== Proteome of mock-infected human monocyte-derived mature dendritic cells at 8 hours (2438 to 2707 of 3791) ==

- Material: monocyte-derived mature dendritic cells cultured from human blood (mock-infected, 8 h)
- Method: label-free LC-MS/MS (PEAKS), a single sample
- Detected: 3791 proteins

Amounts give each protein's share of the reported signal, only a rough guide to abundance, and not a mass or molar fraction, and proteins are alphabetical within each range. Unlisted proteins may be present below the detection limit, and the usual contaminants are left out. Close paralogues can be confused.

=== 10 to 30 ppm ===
- A0A0B4J2A0 Sedoheptulokinase
- ABCB7 Iron-sulfur clusters transporter ABCB7, mitochondrial
- ABCC1 Multidrug resistance-associated protein 1
- ABR Active breakpoint cluster region-related protein
- ACBD5 Acyl-CoA-binding domain-containing protein 5
- ACP2 Lysosomal acid phosphatase
- ACSL5 Long-chain-fatty-acid--CoA ligase 5
- ACTG1 Actin, cytoplasmic 2
- ACVRL1 Serine/threonine-protein kinase receptor
- AFG3L2 Mitochondrial inner membrane m-AAA protease component AFG3L2
- AHCYL2 Adenosylhomocysteinase 3
- ALDH3B1 Aldehyde dehydrogenase family 3 member B1
- ANXA3 Annexin A3
- AP1S1 AP-1 complex subunit sigma-1A
- APIP Methylthioribulose-1-phosphate dehydratase
- APOBEC3C DNA dC->dU-editing enzyme APOBEC-3C
- APOBEC3G DNA dC->dU-editing enzyme APOBEC-3G
- ARAF Serine/threonine-protein kinase A-Raf
- ARF3 ADP-ribosylation factor 3
- ARFIP1 Arfaptin-1
- ARHGAP26 Rho GTPase-activating protein 26
- ARHGAP31 Rho GTPase-activating protein 31
- ATAD3A ATPase family AAA domain-containing protein 3A
- ATG5 Autophagy protein 5
- BMP2K BMP-2-inducible protein kinase
- C8orf82 UPF0598 protein C8orf82
- CAMK1 Calcium/calmodulin-dependent protein kinase type 1
- CCAR1 Cell division cycle and apoptosis regulator protein 1
- CCDC43 Coiled-coil domain-containing protein 43
- CCDC88B Coiled-coil domain-containing protein 88B
- CCM2 Cerebral cavernous malformations 2 protein
- CCR7 C-C chemokine receptor type 7
- CD209 CD209 antigen
- CD36 Platelet glycoprotein 4
- CDC27 Cell division cycle protein 27 homolog
- CDC42BPB Serine/threonine-protein kinase MRCK beta
- CDK11A Cyclin-dependent kinase 11A
- CEP170 Centrosomal protein of 170 kDa
- CGN Cingulin
- CHCHD4 Mitochondrial intermembrane space import and assembly protein 40
- CHD4 Chromodomain-helicase-DNA-binding protein 4
- CHST7 Carbohydrate sulfotransferase 7
- CIAO2B Cytosolic iron-sulfur assembly component 2B
- CLEC16A Protein CLEC16A
- CLMN Calmin
- CLPX ATP-dependent clpX-like chaperone, mitochondrial
- CNOT1 CCR4-NOT transcription complex subunit 1
- CNOT2 CCR4-NOT transcription complex subunit 2
- CNOT9 CCR4-NOT transcription complex subunit 9
- COASY Bifunctional coenzyme A synthase
- COMMD10 COMM domain-containing protein 10
- COQ9 Ubiquinone biosynthesis protein COQ9, mitochondrial
- CPNE2 Copine-2
- CPSF1 Cleavage and polyadenylation specificity factor subunit 1
- CPSF7 Cleavage and polyadenylation specificity factor subunit 7
- CPT2 Carnitine O-palmitoyltransferase 2, mitochondrial
- CTNNBL1 Beta-catenin-like protein 1
- CTNND1 Catenin delta-1
- CUL3 Cullin-3
- CYFIP2 Cytoplasmic FMR1-interacting protein 2
- CYP20A1 Cytochrome P450 20A1
- DEF6 Differentially expressed in FDCP 6 homolog
- DHRS7B Dehydrogenase/reductase SDR family member 7B
- DHRS9 Dehydrogenase/reductase SDR family member 9
- DHX32 Putative pre-mRNA-splicing factor ATP-dependent RNA helicase DHX32
- DHX58 ATP-dependent RNA helicase DHX58
- DNAH5 Dynein axonemal heavy chain 5
- DNAJC10 DnaJ homolog subfamily C member 10
- DOCK11 Dedicator of cytokinesis protein 11
- DOCK5 Dedicator of cytokinesis protein 5
- DOK1 Docking protein 1
- DTD1 D-aminoacyl-tRNA deacylase 1
- DUSP22 Dual specificity protein phosphatase 22
- DUT Deoxyuridine 5'-triphosphate nucleotidohydrolase, mitochondrial
- EIF2B3 Translation initiation factor eIF2B subunit gamma
- EMC3 ER membrane protein complex subunit 3
- EXOC1 Exocyst complex component 1
- EXOC5 Exocyst complex component 5
- EXOC7 Exocyst complex component 7
- FADS2 Acyl-CoA 6-desaturase
- FAM210A Protein FAM210A
- FAM50A Protein FAM50A
- FAM98A Protein FAM98A
- FARSB Phenylalanine--tRNA ligase beta subunit
- FCHSD1 F-BAR and double SH3 domains protein 1
- FDX1 Adrenodoxin, mitochondrial
- FLOT2 Flotillin-2
- FN3KRP Ketosamine-3-kinase
- FNDC3B Fibronectin type III domain-containing protein 3B
- FOXO1 Forkhead box protein O1
- FRYL Protein furry homolog-like
- FSD1L FSD1-like protein
- GADD45GIP1 Large ribosomal subunit protein mL64
- GALNT1 Polypeptide N-acetylgalactosaminyltransferase 1
- GALNT7 N-acetylgalactosaminyltransferase 7
- GCC2 GRIP and coiled-coil domain-containing protein 2
- GCDH Glutaryl-CoA dehydrogenase, mitochondrial
- GDE1 Glycerophosphodiester phosphodiesterase 1
- GFUS GDP-L-fucose synthase
- GLB1 Beta-galactosidase
- GLUL Glutamine synthetase
- GOLM2 Protein GOLM2
- GPAT4 Glycerol-3-phosphate acyltransferase 4
- GRK3 G protein-coupled receptor kinase 3
- GRN Progranulin
- GSDME Gasdermin-E
- GSK3B Glycogen synthase kinase-3 beta
- H2AC21 Histone H2A type 2-B
- HAAO 3-hydroxyanthranilate 3,4-dioxygenase
- HDHD2 Haloacid dehalogenase-like hydrolase domain-containing protein 2
- HEATR5B HEAT repeat-containing protein 5B
- HECTD1 E3 ubiquitin-protein ligase HECTD1
- HEXA Beta-hexosaminidase
- HINT3 Adenosine 5'-monophosphoramidase HINT3
- HMBS Porphobilinogen deaminase
- HOMER2 Homer protein homolog 2
- HOOK3 Protein Hook homolog 3
- HSPA2 Heat shock-related 70 kDa protein 2
- ILKAP Integrin-linked kinase-associated serine/threonine phosphatase 2C
- INPP5K Inositol polyphosphate 5-phosphatase K
- IRF3 Interferon regulatory factor 3
- ITGAL Integrin alpha-L
- ITPA Inosine triphosphate pyrophosphatase
- ITPR1 Inositol 1,4,5-trisphosphate-gated calcium channel ITPR1
- JUNB Transcription factor JunB
- JUND Transcription factor JunD
- KEAP1 Kelch-like ECH-associated protein 1
- LACTB2 Endoribonuclease LACTB2
- LDHAL6A L-lactate dehydrogenase
- LIMCH1 LIM and calponin homology domains-containing protein 1
- LPCAT3 Lysophospholipid acyltransferase 5
- LRCH4 Leucine-rich repeat and calponin homology domain-containing protein 4
- LRRFIP2 Leucine-rich repeat flightless-interacting protein 2
- LRRK1 Leucine-rich repeat serine/threonine-protein kinase 1
- LYAR Cell growth-regulating nucleolar protein
- LYPD3 Ly6/PLAUR domain-containing protein 3
- MACF1 Microtubule-actin cross-linking factor 1 isoforms 1/2/3/5
- MADD MAP kinase-activating death domain protein
- MAN1A1 Mannosyl-oligosaccharide 1,2-alpha-mannosidase IA
- MECP2 Methyl-CpG-binding protein 2
- METAP2 Methionine aminopeptidase 2
- MFAP1 Microfibrillar-associated protein 1
- MGAT2 Alpha-1,6-mannosyl-glycoprotein 2-beta-N-acetylglucosaminyltransferase
- MICALL1 MICAL-like protein 1
- MROH1 Maestro heat-like repeat-containing protein family member 1
- MRPL23 Large ribosomal subunit protein uL23m
- MRPL41 Large ribosomal subunit protein mL41
- MRPL46 Large ribosomal subunit protein mL46
- MRPL48 Large ribosomal subunit protein mL48
- MRPS9 Small ribosomal subunit protein uS9m
- MYD88 Myeloid differentiation primary response protein MyD88
- NAV1 Neuron navigator 1
- NBEAL2 Neurobeachin-like protein 2
- NDUFS6 NADH dehydrogenase [ubiquinone] iron-sulfur protein 6, mitochondrial
- NELFE Negative elongation factor E
- NENF Neudesin
- NFKBIB NF-kappa-B inhibitor beta
- NHLRC2 NHL repeat-containing protein 2
- NISCH Nischarin
- NOP58 Nucleolar protein 58
- NUDCD2 NudC domain-containing protein 2
- NUMA1 Nuclear mitotic apparatus protein 1
- NUP210 Nuclear pore membrane glycoprotein 210
- NUP214 Nuclear pore complex protein Nup214
- NUP93 Nuclear pore complex protein Nup93
- OTUD6B Deubiquitinase OTUD6B
- OTULIN Ubiquitin thioesterase otulin
- OTULINL Inactive ubiquitin thioesterase OTULINL
- PAFAH1B3 Platelet-activating factor acetylhydrolase IB subunit alpha1
- PAK1 Serine/threonine-protein kinase PAK 1
- PAN3 PAN2-PAN3 deadenylation complex subunit PAN3
- PARP10 Poly [ADP-ribose] polymerase
- PARP14 Poly(ADP-ribose) polymerase family member 14
- PAXX Protein PAXX
- PCYT2 Ethanolamine-phosphate cytidylyltransferase
- PDIA5 Protein disulfide-isomerase A5
- PHF5A PHD finger-like domain-containing protein 5A
- PIK3C3 Phosphatidylinositol 3-kinase
- PIN4 Peptidyl-prolyl cis-trans isomerase NIMA-interacting 4
- PIP4P1 Type 1 phosphatidylinositol 4,5-bisphosphate 4-phosphatase
- PNKD Probable thioesterase PNKD
- POLDIP2 Polymerase delta-interacting protein 2
- POLG DNA polymerase subunit gamma-1
- POLR2A DNA-directed RNA polymerase II subunit RPB1
- POLR2H DNA-directed RNA polymerases I II and III subunit RPABC3
- PPME1 Protein phosphatase methylesterase 1
- PPP2R5A Serine/threonine-protein phosphatase 2A 56 kDa regulatory subunit alpha isoform
- PPP3R1 Calcineurin subunit B type 1
- PPP4R2 Serine/threonine-protein phosphatase 4 regulatory subunit 2
- PPT1 Palmitoyl-protein thioesterase 1
- PRKAG1 5'-AMP-activated protein kinase subunit gamma-1
- PRKAR1B cAMP-dependent protein kinase type I-beta regulatory subunit
- PRPF38A Pre-mRNA-splicing factor 38A
- PSMG1 Proteasome assembly chaperone 1
- PTPN11 Tyrosine-protein phosphatase non-receptor type 11
- PTPN2 Tyrosine-protein phosphatase non-receptor type
- QARS1 Glutamine--tRNA ligase
- QKI KH domain-containing RNA-binding protein QKI
- RAB20 Ras-related protein Rab-20
- RANBP10 Ran-binding protein 10
- RANBP9 Ran-binding protein 9
- RASAL1 RasGAP-activating-like protein 1
- RBBP9 Serine hydrolase RBBP9
- RBM7 RNA binding motif protein 7 isoform CRA_c
- RENBP N-acylglucosamine 2-epimerase
- RYBP RING1 and YY1-binding protein
- SAR1B Small COPII coat GTPase SAR1B
- SARS2 Serine--tRNA ligase mitochondrial
- SART1 U4/U6.U5 tri-snRNP-associated protein 1
- SDC2 Syndecan-2
- SEC24B Protein transport protein Sec24B
- SERINC1 Serine incorporator 1
- SFXN1 Sideroflexin-1
- SGTB Small glutamine-rich tetratricopeptide repeat-containing protein beta
- SH3PXD2A SH3 and PX domain-containing protein 2A
- SIL1 Nucleotide exchange factor SIL1
- SLAMF1 Signaling lymphocytic activation molecule
- SLC1A4 Neutral amino acid transporter A
- SLC25A12 Electrogenic aspartate/glutamate antiporter SLC25A12, mitochondrial
- SLC25A19 Mitochondrial thiamine pyrophosphate carrier
- SMARCA5 SWI/SNF-related matrix-associated actin-dependent regulator of chromatin subfamily A member 5
- SMARCD1 SWI/SNF-related matrix-associated actin-dependent regulator of chromatin subfamily D member 1
- SMARCE1 SWI/SNF-related matrix-associated actin-dependent regulator of chromatin subfamily E member 1
- SNX4 Sorting nexin-4
- SON Protein SON
- STK38 Serine/threonine-protein kinase 38
- STUB1 E3 ubiquitin-protein ligase CHIP
- TAB2 TGF-beta-activated kinase 1 and MAP3K7-binding protein 2
- TBC1D1 TBC1 domain family member 1
- TBC1D23 TBC1 domain family member 23
- TBC1D5 TBC1 domain family member 5
- THUMPD1 THUMP domain-containing protein 1
- TJP2 Tight junction protein 2
- TLN2 Talin-2
- TM6SF1 Transmembrane 6 superfamily member 1
- TMEM192 Transmembrane protein 192
- TNFAIP8L2 Tumor necrosis factor alpha-induced protein 8-like protein 2
- TOP2B DNA topoisomerase 2
- TRAPPC10 Trafficking protein particle complex subunit 10
- TRRAP Transformation/transcription domain-associated protein
- TUBA4A Tubulin alpha-4A chain
- TUBGCP2 Gamma-tubulin complex component 2
- UBA5 Ubiquitin-like modifier-activating enzyme 5
- UBE3A Ubiquitin-protein ligase E3A
- UBQLN4 Ubiquilin-4
- UBTF Nucleolar transcription factor 1
- UCHL5 Ubiquitin carboxyl-terminal hydrolase
- UEVLD Ubiquitin-conjugating enzyme E2 variant 3
- USP14 Ubiquitin carboxyl-terminal hydrolase 14
- USP39 U4/U6.U5 tri-snRNP-associated protein 2
- USP4 Ubiquitin carboxyl-terminal hydrolase 4
- VAMP8 Vesicle-associated membrane protein 8
- VDAC2 Voltage-dependent anion-selective channel protein 2
- VIPAS39 Spermatogenesis-defective protein 39 homolog
- VPS25 Vacuolar protein-sorting-associated protein 25
- VPS26C Vacuolar protein sorting-associated protein 26C
- VPS37A Vacuolar protein sorting-associated protein 37A
- VPS39 Vam6/Vps39-like protein
- VPS45 Vacuolar protein sorting-associated protein 45
- WDR5 WD repeat-containing protein 5
- WDR77 Methylosome protein WDR77
- XPO5 Exportin-5
- XXYLT1 Xyloside xylosyltransferase 1
- YBX1 Y-box-binding protein 1
- YIPF3 Protein YIPF3
- YTHDF2 YTH domain-containing family protein 2
- ZC3H7B Zinc finger CCCH domain-containing protein 7B
- ZER1 Protein zer-1 homolog
- ZNF598 E3 ubiquitin-protein ligase ZNF598
- ZPR1 Zinc finger protein ZPR1